**N-Acetylmuramic acid**

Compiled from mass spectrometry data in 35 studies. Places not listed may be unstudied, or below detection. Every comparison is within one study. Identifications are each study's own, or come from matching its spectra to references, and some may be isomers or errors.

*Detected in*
  feces (Homo sapiens) — 4 studies
  cecal contents (Mus musculus) — 4 studies
  feces (Mus musculus) — 3 studies
  cecum (Mus musculus) — 3 studies
  colon contents (Mus musculus) — 2 studies
  cultured cells (Escherichia coli) — 1 study
  infant stool (Homo sapiens) — 1 study
  stool (Homo sapiens) — 1 study
  vaginal fluid (Homo sapiens) — 1 study
  cecal contents (Mesocricetus auratus) — 1 study
  cecal contents (Mus musculus with Clostridioides difficile) — 1 study
  small intestine contents (Mus musculus) — 1 study
  liver (Mus musculus) — 1 study
  feces (Mus musculus with Citrobacter portucalensis) — 1 study
  cecum (Mus musculus with Escherichia coli) — 1 study
  blood plasma (Mus musculus) — 1 study
  rumen fluid (Ovis aries) — 1 study
  cultured cells (Porphyromonas gingivalis) — 1 study
  feces (Rattus norvegicus) — 1 study
  cultured cells (Streptomyces clavuligerus) — 1 study
  cultured cells (Streptomyces nojiriensis) — 1 study
  cultured cells (Streptomyces scabies) — 1 study
  algae extract (Synechococcus) — 1 study
  algae extract (Synechococcus sp.) — 1 study
  algae extract (algae) — 1 study
  algae (algae (species not stated)) — 1 study
  sewage sludge (microbial community) — 1 study
  feces (microbial community with Homo sapiens) — 1 study
  coastal seawater (microbial community) — 1 study
  open ocean seawater (microbial community) — 1 study

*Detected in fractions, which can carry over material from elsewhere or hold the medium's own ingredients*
  reactor water, culture medium (microbial community) — 1 study

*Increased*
  conventional microbiota vs germ-free, in cecal contents of adult male Swiss Webster mice: 13-fold (n=3)
  fiber-rich diet vs fiber-free diet, in cecal contents of specific-pathogen-free female BALB/c mice: 4.9-fold (n=4)
  conventional microbiota vs germ-free, in feces of adult male Swiss Webster mice: 28-fold (n=3)
  Citrobacter portucalensis mono-colonization vs germ-free, in feces of adult male Swiss Webster mice: 9.5-fold (n=8)
  week 2 vs week 1 after diagnosis, in stool of people with primary Clostridioides difficile infection: 2.7-fold (n=46)
  week 4 vs week 1 after diagnosis, in stool of people with primary Clostridioides difficile infection: 3.1-fold (n=36)